HNRNPH1 Heteroous nuclear ribonucleoprotein H1, Bos taurus

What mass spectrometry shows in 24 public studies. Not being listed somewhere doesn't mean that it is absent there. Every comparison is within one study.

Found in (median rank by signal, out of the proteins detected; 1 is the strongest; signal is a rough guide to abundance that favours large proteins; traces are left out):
- granulosa cells [no. 73 of 4100 (1 study)]
- myoblasts [no. 200 of 4800 (1 study)]
- anterior pituitary [no. 200 of 3800 (1 study)]
- cumulus cells [no. 180 of 2100 (1 study)]
- testis [no. 370 of 4400 (1 study)]
- blastocyst [no. 270 of 2200 (2 studies, 180 to 350)]
- endometrial epithelial cells [no. 250 of 1700 (1 study)]
- milk somatic cells [no. 260 of 1500 (1 study)]
- MDBK cells [no. 390 of 3100 (1 study)]
- corpus luteum [no. 300 of 1700 (1 study)]
- arcuate nucleus [no. 500 of 4300 (1 study)]
- MDBK cells (Bos taurus with Caprine alphaherpesvirus 1) [no. 450 of 3100 (1 study)]
- kidney [no. 590 of 5200 (1 study)]
- rumen epithelium [no. 530 of 3000 (1 study)]
- oocytes [no. 270 of 560 (1 study)]
- submandibular gland [no. 800 of 3100 (1 study)]
- skeletal muscle [no. 440 of 940 (1 study)]
- cerebral cortex [no. 640 of 1200 (1 study)]
- embryo [no. 1200 of 1700 (1 study)]

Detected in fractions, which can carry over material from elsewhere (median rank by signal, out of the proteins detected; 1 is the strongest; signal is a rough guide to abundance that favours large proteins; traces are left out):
- endometrium, decellularized extracellular matrix [no. 87 of 1900 (1 study)]
- oviduct, decellularized extracellular matrix [no. 170 of 2500 (1 study)]
- ovarian cortex, decellularized extracellular matrix [no. 180 of 1900 (1 study)]
- ovarian medulla, decellularized extracellular matrix [no. 210 of 2200 (1 study)]
- uterine fluid, extracellular vesicles [no. 430 of 1600 (2 studies, 240 to 620)]
- rod outer segments, membranes [no. 810 of 2900 (1 study)]
- heart, mitochondria [no. 900 of 3500 (1 study)]

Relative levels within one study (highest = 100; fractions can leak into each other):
- blastocyst 100, 4-6 cell embryo 4
- endometrium decellularized extracellular matrix 100, oviduct decellularized extracellular matrix 50, ovarian cortex decellularized extracellular matrix 45, ovarian medulla decellularized extracellular matrix 41

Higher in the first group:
- blastocyst vs 8-12 cell stage [pools of 4 in vivo-developed embryos from Holstein donor cows]: 4.5-fold (n=4)

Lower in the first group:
- pregnancy month >7 vs month 1-2 [corpus luteum of German Fleckvieh dairy cows]: 1.6-fold (n=8)
- conventional differentiation medium vs undifferentiated myoblasts in myoblast medium [primary bovine myoblast lines derived from skeletal muscle and expanded in culture]: 1.5-fold (n=2)

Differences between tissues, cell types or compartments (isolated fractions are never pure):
- endometrium vs oviduct [Bos taurus decellularized extracellular matrix]: 1.7-fold higher (n=10)